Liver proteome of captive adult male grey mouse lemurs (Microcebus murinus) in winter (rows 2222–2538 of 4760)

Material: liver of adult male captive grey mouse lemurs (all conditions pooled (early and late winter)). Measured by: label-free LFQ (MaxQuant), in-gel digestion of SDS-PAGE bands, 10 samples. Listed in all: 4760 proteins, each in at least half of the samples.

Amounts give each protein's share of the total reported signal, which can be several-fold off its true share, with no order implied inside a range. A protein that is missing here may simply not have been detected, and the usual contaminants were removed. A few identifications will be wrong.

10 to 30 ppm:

| Gene or accession | Name |
| --- | --- |
| CAV1 | Caveolin-1 |
| XP_012590872.1 | alpha-mannosidase 2C1 isoform X2 |
| XP_012591215.1 | palmitoyl-protein thioesterase 1 |
| XP_012591379.2 | high mobility group protein B3 isoform X1 |
| XP_012591517.1 | UPF0505 protein C16orf62 homolog isoform X1 |
| XP_012591580.1 | coiled-coil domain-containing protein 90B, mitochondrial isoform X1 |
| XP_012591690.1 | PDZ domain-containing protein 11 isoform X1 |
| XP_012591846.1 | solute carrier family 2, facilitated glucose transporter member 2 |
| XP_012591947.1 | sorting nexin-6 |
| XP_012592021.1 | receptor-type tyrosine-protein phosphatase kappa isoform X13 |
| XP_012592094.1 | vascular non-inflammatory molecule 3 |
| XP_012592146.1 | iron-sulfur cluster assembly 1 homolog, mitochondrial |
| XP_012592223.1 | elongator complex protein 1 |
| XP_012592374.1 | ATP-binding cassette sub-family F member 3 isoform X2 |
| XP_012592439.1 | fragile X mental retardation syndrome-related protein 1 isoform X7 |
| XP_012592656.1 | armadillo repeat-containing protein 1 isoform X1 |
| XP_012592769.2 | probable global transcription activator SNF2L2 isoform X2 |
| XP_012592773.1 | importin subunit alpha-4 isoform X1 |
| XP_012592877.1 | pumilio homolog 3 isoform X1 |
| XP_012592919.1 | O-phosphoseryl-tRNA(Sec) selenium transferase isoform X1 |
| XP_012592930.1 | extracellular superoxide dismutase |
| XP_012593079.1 | LIM and senescent cell antigen-like-containing domain protein 1 isoform X4 |
| XP_012593618.1 | coiled-coil domain-containing protein 22 isoform X1 |
| XP_012593901.2 | zinc finger RNA-binding protein |
| XP_012594084.1 | corticosteroid-binding globulin |
| XP_012594096.1 | kallistatin isoform X1 |
| XP_012594122.1 | complex I assembly factor TMEM126B, mitochondrial |
| XP_012594267.1 | activating signal cointegrator 1 complex subunit 3 isoform X1 |
| XP_012594416.1 | nucleolar protein 58 isoform X1 |
| XP_012594672.1 | 5-3 exoribonuclease 2 |
| XP_012594911.1 | bcl-2-associated transcription factor 1 isoform X2 |
| XP_012594947.1 | 28S ribosomal protein S35, mitochondrial |
| XP_012595064.1 | vacuolar protein sorting-associated protein 26B |
| XP_012595715.1 | mitochondrial chaperone BCS1 |
| XP_012596070.1 | flotillin-2 isoform X2 |
| XP_012596397.1 | iodotyrosine deiodinase 1 |
| XP_012596638.1 | RNA-binding protein 25 isoform X1 |
| XP_012596925.2 | acyl-coenzyme A thioesterase 6 |
| XP_012597309.1 | alpha-N-acetylgalactosaminidase |
| XP_012597595.1 | molybdenum cofactor sulfurase isoform X2 |
| XP_012597873.1 | IST1 homolog isoform X3 |
| XP_012597891.1 | peptide deformylase, mitochondrial |
| XP_012597946.1 | probable ergosterol biosynthetic protein 28 isoform X2 |
| XP_012598026.1 | thymidine kinase 2, mitochondrial |
| XP_012598324.1 | ER membrane protein complex subunit 4 |
| XP_012598620.1 | alanyl-tRNA editing protein Aarsd1-like |
| XP_012599003.1 | cytosolic Fe-S cluster assembly factor NUBP2 |
| XP_012599115.1 | protein syndesmos isoform X2 |
| XP_012599169.1 | deoxycytidylate deaminase isoform X1 |
| XP_012599418.1 | casein kinase II subunit alpha |
| XP_012599684.1 | tRNA (cytosine(34)-C(5))-methyltransferase |
| XP_012599710.2 | alpha-parvin |
| XP_012600059.1 | mitochondrial import inner membrane translocase subunit Tim23 isoform X2 |
| XP_012600109.1 | protein lin-7 homolog C |
| XP_012600278.1 | CD2-associated protein isoform X2 |
| XP_012600499.1 | calpain-5 |
| XP_012601067.1 | protein quaking isoform X3 |
| XP_012601145.1 | AP-3 complex subunit delta-1 isoform X1 |
| XP_012601180.1 | DNA-directed RNA polymerases I, II, and III subunit RPABC1 isoform X1 |
| XP_012601315.1 | mitotic spindle assembly checkpoint protein MAD2A |
| XP_012601425.1 | oxysterol-binding protein-related protein 1 isoform X6 |
| XP_012601562.1 | uncharacterized protein C18orf8 homolog |
| XP_012601689.1 | gamma-soluble NSF attachment protein isoform X1 |
| XP_012601938.1 | centrosomal protein of 170 kDa protein B isoform X2 |
| XP_012601939.1 | uridine diphosphate glucose pyrophosphatase isoform X1 |
| XP_012602471.1 | intersectin-1 isoform X4 |
| XP_012603337.1 | tripartite motif-containing protein 16 isoform X1 |
| XP_012603351.1 | ATP synthase mitochondrial F1 complex assembly factor 2 isoform X1 |
| XP_012603387.1 | COP9 signalosome complex subunit 3 |
| XP_012603420.1 | developmentally-regulated GTP-binding protein 2 isoform X1 |
| XP_012603464.1 | cell adhesion molecule 1 isoform X6 |
| XP_012603522.1 | costars family protein ABRACL |
| XP_012603915.1 | peptidyl-prolyl cis-trans isomerase H |
| XP_012603956.1 | uncharacterized protein C1orf50 homolog |
| XP_012604097.1 | RNA 3-terminal phosphate cyclase isoform X1 |
| XP_012604208.1 | L-aminoadipate-semialdehyde dehydrogenase-phosphopantetheinyl transferase |
| XP_012604525.1 | protocadherin-1 isoform X3 |
| XP_012604593.1 | 28S ribosomal protein S22, mitochondrial isoform X2 |
| XP_012604629.1 | astrocytic phosphoprotein PEA-15 |
| XP_012604657.1 | UPF0538 protein C2orf76 homolog isoform X1 |
| XP_012604869.1 | cullin-3 |
| XP_012605052.1 | 6-pyruvoyl tetrahydrobiopterin synthase isoform X1 |
| XP_012605134.1 | 39S ribosomal protein L37, mitochondrial |
| XP_012605580.1 | sideroflexin-5 isoform X1 |
| XP_012605653.1 | small nuclear ribonucleoprotein G |
| XP_012605800.1 | protein phosphatase 1 regulatory subunit 12A isoform X10 |
| XP_012605883.2 | protein SET-like |
| XP_012606125.1 | serine/arginine-rich splicing factor 10 isoform X7 |
| XP_012606167.1 | syntaxin-12 |
| XP_012606723.1 | cytochrome c oxidase protein 20 homolog |
| XP_012606879.1 | anamorsin |
| XP_012606935.1 | lanC-like protein 1 isoform X1 |
| XP_012607098.1 | chloride channel CLIC-like protein 1 |
| XP_012607189.1 | elongation factor-like GTPase 1 isoform X1 |
| XP_012607219.1 | V-type proton ATPase subunit H |
| XP_012607323.1 | collagen alpha-2(IV) chain |
| XP_012607651.1 | ras-related protein Rab-32 |
| XP_012607725.1 | transmembrane emp24 domain-containing protein 3-like isoform X1 |
| XP_012607847.1 | serum amyloid P-component-like |
| XP_012607858.1 | charged multivesicular body protein 2a isoform X2 |
| XP_012608056.1 | apoptotic chromatin condensation inducer in the nucleus isoform X5 |
| XP_012608099.1 | FACT complex subunit SPT16 |
| XP_012608213.1 | probable tRNA N6-adenosine threonylcarbamoyltransferase |
| XP_012608379.1 | pyrroline-5-carboxylate reductase 3 isoform X1 |
| XP_012608407.1 | squalene synthase |
| XP_012608506.1 | protein transport protein Sec61 subunit alpha-like |
| XP_012608535.1 | partner of Y14 and mago isoform X2 |
| XP_012608644.1 | translocation protein SEC63 homolog |
| XP_012608685.1 | uncharacterized protein C6orf203 homolog |
| XP_012609003.1 | NAD-dependent protein deacylase sirtuin-5, mitochondrial |
| XP_012609184.1 | phospholipase B-like 1 |
| XP_012609348.1 | lipoyl synthase, mitochondrial isoform X2 |
| XP_012609587.1 | ATP synthase subunit beta, mitochondrial-like |
| XP_012610164.1 | RNA-binding protein Raly isoform X4 |
| XP_012610669.1 | COMM domain-containing protein 7 isoform X4 |
| XP_012611495.1 | geranylgeranyl transferase type-2 subunit alpha |
| XP_012611645.1 | galectin-3-binding protein |
| XP_012612040.1 | serine/arginine-rich splicing factor 9 |
| XP_012612520.1 | replication protein A 14 kDa subunit |
| XP_012612612.1 | asparagine synthetase [glutamine-hydrolyzing] |
| XP_012612671.1 | host cell factor 1 isoform X2 |
| XP_012612687.1 | N-alpha-acetyltransferase 10 isoform X2 |
| XP_012612819.1 | N-alpha-acetyltransferase 20 |
| XP_012613349.1 | L-2-hydroxyglutarate dehydrogenase, mitochondrial isoform X1 |
| XP_012613695.1 | multifunctional protein ADE2-like |
| XP_012614129.1 | very-long-chain (3R)-3-hydroxyacyl-CoA dehydratase 3 |
| XP_012614499.1 | 28 kDa heat- and acid-stable phosphoprotein |
| XP_012614500.1 | protein BUD31 homolog |
| XP_012614603.1 | pleckstrin homology domain-containing family A member 6 isoform X19 |
| XP_012614805.1 | ragulator complex protein LAMTOR4 isoform X1 |
| XP_012615222.1 | guanine nucleotide-binding protein G(q) subunit alpha |
| XP_012615563.1 | ras-related protein Rab-7L1 |
| XP_012615623.1 | maestro heat-like repeat-containing protein family member 1 isoform X8 |
| XP_012615703.1 | cleavage and polyadenylation specificity factor subunit 1 isoform X3 |
| XP_012615780.1 | COMM domain-containing protein 5 |
| XP_012615789.1 | brefeldin A-inhibited guanine nucleotide-exchange protein 2 isoform X4 |
| XP_012615869.1 | tyrosine-protein phosphatase non-receptor type 6 isoform X2 |
| XP_012616069.1 | CD9 antigen |
| XP_012616890.1 | optic atrophy 3 protein isoform X1 |
| XP_012617402.1 | peroxisomal membrane protein 11B isoform X3 |
| XP_012618119.1 | nucleolar RNA helicase 2 |
| XP_012618253.1 | ankyrin-3 isoform X27 |
| XP_012618316.1 | mannose-binding protein C isoform X1 |
| XP_012618870.1 | protein TBRG4 isoform X1 |
| XP_012618967.1 | N-acetylgalactosamine kinase isoform X1 |
| XP_012619151.1 | COMM domain-containing protein 10 isoform X1 |
| XP_012619550.1 | vitamin K epoxide reductase complex subunit 1-like protein 1 |
| XP_012619613.1 | 3-methyl-2-oxobutanoate dehydrogenase [lipoamide] kinase, mitochondrial |
| XP_012619918.1 | E3 ubiquitin-protein ligase listerin |
| XP_012620519.1 | 28S ribosomal protein S14, mitochondrial isoform X2 |
| XP_012620657.1 | 28S ribosomal protein S15, mitochondrial |
| XP_012620920.1 | tubulointerstitial nephritis antigen-like isoform X1 |
| XP_012621106.1 | cullin-2 |
| XP_012621157.1 | optineurin isoform X1 |
| XP_012621206.1 | 7-methylguanosine phosphate-specific 5-nucleotidase isoform X1 |
| XP_012621436.1 | 39S ribosomal protein L10, mitochondrial |
| XP_012621617.1 | E3 ubiquitin-protein ligase RNF114 |
| XP_012621655.1 | H/ACA ribonucleoprotein complex subunit 1 isoform X1 |
| XP_012621720.1 | bifunctional 3-phosphoadenosine 5-phosphosulfate synthase 1 isoform X2 |
| XP_012621735.1 | microsomal glutathione S-transferase 2 isoform X2 |
| XP_012622299.1 | protein CDV3 homolog isoform X4 |
| XP_012622346.1 | 39S ribosomal protein L3, mitochondrial |
| XP_012622374.2 | phosphoinositide 3-kinase regulatory subunit 4 isoform X1 |
| XP_012622518.1 | trafficking protein particle complex subunit 6B isoform X1 |
| XP_012622773.1 | COMM domain-containing protein 3 |
| XP_012623090.1 | threonine--tRNA ligase, mitochondrial |
| XP_012623231.1 | ragulator complex protein LAMTOR2 isoform X1 |
| XP_012623860.1 | proteasome assembly chaperone 4 isoform X1 |
| XP_012624127.1 | protein HP-20 homolog isoform X2 |
| XP_012624416.1 | 39S ribosomal protein L50, mitochondrial isoform X2 |
| XP_012624631.1 | beta-galactosidase |
| XP_012624853.1 | U6 snRNA-associated Sm-like protein LSm7 |
| XP_012624860.1 | tight junction protein ZO-3 |
| XP_012625124.1 | PC4 and SFRS1-interacting protein isoform X1 |
| XP_012625732.1 | HIG1 domain family member 1A, mitochondrial |
| XP_012625788.1 | tetranectin |
| XP_012626354.1 | guanine deaminase isoform X1 |
| XP_012626553.1 | tyrosine-protein phosphatase non-receptor type 23 isoform X3 |
| XP_012626587.1 | putative ATP-dependent RNA helicase DHX30 isoform X4 |
| XP_012626617.1 | coiled-coil domain-containing protein 51 isoform X2 |
| XP_012626650.1 | structural maintenance of chromosomes protein 3 |
| XP_012626794.1 | sodium-coupled neutral amino acid transporter 3 |
| XP_012626921.1 | poly |
| XP_012627184.1 | peptidyl-tRNA hydrolase 2, mitochondrial |
| XP_012627550.1 | ubiquinone biosynthesis protein COQ4 homolog, mitochondrial |
| XP_012627617.1 | endonuclease G, mitochondrial |
| XP_012627652.1 | N-terminal Xaa-Pro-Lys N-methyltransferase 1 |
| XP_012627682.1 | torsin-1A |
| XP_012628201.1 | WASH complex subunit SWIP isoform X2 |
| XP_012628363.1 | proteasomal ubiquitin receptor ADRM1 isoform X1 |
| XP_012628892.1 | probable D-tyrosyl-tRNA(Tyr) deacylase 2 |
| XP_012629025.1 | glucose-6-phosphate exchanger SLC37A4 isoform X2 |
| XP_012629226.1 | cullin-5 |
| XP_012629768.1 | MICOS complex subunit MIC60 isoform X3 |
| XP_012629922.2 | 3-ketodihydrosphingosine reductase |
| XP_012629988.1 | ras-related protein Rab-4B |
| XP_012630032.1 | phospholipase D3 |
| XP_012630046.1 | RAC-beta serine/threonine-protein kinase isoform X2 |
| XP_012630388.1 | shootin-1 isoform X1 |
| XP_012630632.2 | nucleoside diphosphate-linked moiety X motif 19 |
| XP_012630725.1 | death domain-containing protein CRADD isoform X1 |
| XP_012630770.1 | small nuclear ribonucleoprotein F |
| XP_012631006.1 | serine/threonine-protein phosphatase 6 regulatory subunit 1 isoform X2 |
| XP_012631049.1 | protein transport protein Sec61 subunit gamma |
| XP_012631068.1 | coiled-coil domain-containing protein 93 isoform X2 |
| XP_012631555.1 | cytochrome P450 4B1 |
| XP_012632267.1 | ribonuclease T2 isoform X2 |
| XP_012632307.1 | collagen alpha-1(III) chain |
| XP_012632437.1 | coenzyme Q-binding protein COQ10 homolog B, mitochondrial isoform X1 |
| XP_012632695.1 | COP9 signalosome complex subunit 1 isoform X7 |
| XP_012632725.1 | chromatin complexes subunit BAP18 isoform X4 |
| XP_012632962.1 | histidine triad nucleotide-binding protein 3 isoform X2 |
| XP_012633245.1 | proteasome activator complex subunit 4 isoform X2 |
| XP_012633262.1 | acylphosphatase-2 isoform X2 |
| XP_012633463.1 | autophagy-related protein 2 homolog A isoform X5 |
| XP_012633479.1 | ADP-ribosylation factor-like protein 2 |
| XP_012633973.1 | ras-related protein Rap-1A isoform X2 |
| XP_012634137.1 | ribosomal protein 63, mitochondrial |
| XP_012634644.1 | ubiquitin-conjugating enzyme E2 G1 |
| XP_012634889.1 | beta-arrestin-2 isoform X1 |
| XP_012635084.1 | peroxisome biogenesis factor 1 isoform X1 |
| XP_012636060.1 | serum amyloid A-1 protein-like |
| XP_012636091.1 | serum amyloid A-2 protein-like |
| XP_012636120.1 | nucleobindin-2 isoform X1 |
| XP_012636482.1 | basic leucine zipper and W2 domain-containing protein 2 isoform X2 |
| XP_012636502.1 | rho-associated protein kinase 2 isoform X7 |
| XP_012637545.1 | 28S ribosomal protein S2, mitochondrial |
| XP_012637822.1 | protein MON2 homolog isoform X4 |
| XP_012637837.1 | exportin-T isoform X1 |
| XP_012637861.1 | bis(5-adenosyl)-triphosphatase |
| XP_012638483.1 | SAFB-like transcription modulator isoform X2 |
| XP_012638528.1 | E3 ubiquitin-protein ligase NEDD4 isoform X3 |
| XP_012638797.1 | cyclin-G-associated kinase |
| XP_012639190.1 | protein transport protein Sec23B |
| XP_012639765.1 | V-type proton ATPase subunit C 1 |
| XP_012639846.1 | FUN14 domain-containing protein 1 |
| XP_012639899.1 | patatin-like phospholipase domain-containing protein 7 isoform X2 |
| XP_012639933.1 | dipeptidyl peptidase 2 |
| XP_012640061.1 | phosphatidylcholine transfer protein isoform X1 |
| XP_012640185.1 | CTP synthase 2 isoform X3 |
| XP_012640274.1 | ribose-phosphate pyrophosphokinase 2 |
| XP_012640514.1 | epithelial membrane protein 2 |
| XP_012640575.1 | 5-AMP-activated protein kinase catalytic subunit alpha-2 |
| XP_012640576.1 | complement component C8 alpha chain |
| XP_012641260.1 | sperm-specific antigen 2 isoform X4 |
| XP_012641399.1 | sulfotransferase 1 family member D1 |
| XP_012641738.1 | extended synaptotagmin-2 isoform X4 |
| XP_012642136.1 | N-acetylglutamate synthase, mitochondrial |
| XP_012642146.1 | protein LSM12 homolog |
| XP_012642508.1 | target of Myb protein 1 isoform X2 |
| XP_012642551.1 | myoglobin |
| XP_012642939.1 | ubiquitin-like-conjugating enzyme ATG3 |
| XP_012643120.2 | cytidine deaminase |
| XP_012643166.1 | HCLS1-binding protein 3 isoform X1 |
| XP_012643651.1 | putative deoxyribonuclease TATDN1 isoform X1 |
| XP_012643724.1 | translation initiation factor eIF-2B subunit delta isoform X4 |
| XP_012643909.1 | regulator of microtubule dynamics protein 2 isoform X2 |
| XP_012643916.1 | atlastin-2 isoform X2 |
| XP_012643947.1 | nuclear pore complex protein Nup160 |
| XP_012644130.1 | phosphatidylglycerophosphatase and protein-tyrosine phosphatase 1 |
| XP_012644321.1 | 39S ribosomal protein L46, mitochondrial |
| XP_012644449.1 | lon protease homolog 2, peroxisomal |
| XP_012644787.1 | monoacylglycerol lipase ABHD6 isoform X1 |
| XP_012644853.1 | tether containing UBX domain for GLUT4 isoform X1 |
| XP_012644914.1 | actin, cytoplasmic 2 |
| XP_012645035.1 | cysteine-rich with EGF-like domain protein 2 |
| XP_012645152.1 | phosphoethanolamine/phosphocholine phosphatase isoform X5 |
| XP_012645192.1 | pyruvate dehydrogenase kinase, isozyme 2 isoform X1 |
| XP_012645608.1 | dynein heavy chain 3, axonemal |
| XP_012645932.1 | 39S ribosomal protein L42, mitochondrial |
| XP_012645933.1 | growth arrest and DNA damage-inducible proteins-interacting protein 1 |
| XP_012646048.1 | ras-related protein Rab-3D |
| XP_012646121.1 | intercellular adhesion molecule 1 |
| XP_012646158.1 | apoptosis inhibitor 5 isoform X3 |
| XP_012646233.1 | mitochondrial import inner membrane translocase subunit TIM44 isoform X1 |
| XP_012646719.1 | protein S100-A13 |
| XP_012646736.1 | protein S100-A9 |
| XP_012646817.1 | tapasin isoform X2 |
| XP_020137228.1 | multidrug resistance-associated protein 6 |
| XP_020137546.1 | copine-1 isoform X2 |
| XP_020137710.1 | signal peptidase complex catalytic subunit SEC11C |
| XP_020137779.1 | TBC1 domain family member 9B isoform X5 |
| XP_020137981.1 | RUN and FYVE domain-containing protein 1 isoform X3 |
| XP_020138056.1 | dihydroorotate dehydrogenase (quinone), mitochondrial isoform X1 |
| XP_020138136.1 | uncharacterized protein LOC105878151 isoform X5 |
| XP_020138396.1 | kinesin-like protein KIF13B |
| XP_020139432.1 | mitochondrial coenzyme A transporter SLC25A42 |
| XP_020139455.1 | inositol-3-phosphate synthase 1 |
| XP_020139828.1 | acidic leucine-rich nuclear phosphoprotein 32 family member E isoform X1 |
| XP_020139930.1 | sulfhydryl oxidase 1 |
| XP_020140105.1 | caspase-6 isoform X1 |
| XP_020140236.1 | 26S proteasome non-ATPase regulatory subunit 6-like |
| XP_020140431.1 | coagulation factor XII isoform X2 |
| XP_020140542.1 | magnesium transporter protein 1 isoform X2 |
| XP_020141079.1 | polyadenylate-binding protein 4-like |
| XP_020142436.1 | cytoplasmic dynein 2 heavy chain 1 |
| XP_020142524.1 | transferrin receptor protein 1 isoform X2 |
| XP_020142748.1 | D-aspartate oxidase |
| XP_020142813.1 | heme-binding protein 2 |
| XP_020142834.1 | utrophin-like isoform X4 |
| XP_020142836.1 | utrophin-like |
| XP_020142949.1 | kynureninase-like |
| XP_020143179.1 | solute carrier organic anion transporter family member 1B3 |
| XP_020143634.1 | UDP-glucuronosyltransferase 1-8-like |
| XP_020144105.1 | lactase-phlorizin hydrolase |
| XP_020144194.1 | complement C1q subcomponent subunit A |
| XP_020144247.1 | neuroblastoma-amplified sequence |
| XP_020144257.1 | arf-GAP with SH3 domain, ANK repeat and PH domain-containing protein 2 isoform X9 |
| XP_020144577.1 | ER membrane protein complex subunit 2 |
| XP_020144640.1 | focal adhesion kinase 1 |
| XP_020144779.1 | ubiquitin carboxyl-terminal hydrolase 24 |
| XP_020144800.1 | fructose-1,6-bisphosphatase isozyme 2-like |
| XP_020144802.1 | frataxin, mitochondrial |
| XP_020144970.1 | dnaJ homolog subfamily A member 1 |
| XP_020145153.1 | 1-acyl-sn-glycerol-3-phosphate acyltransferase beta, partial |
| XP_020145669.1 | interleukin-6 receptor subunit beta isoform X1 |
| XP_020146034.1 | sister chromatid cohesion protein PDS5 homolog B isoform X5 |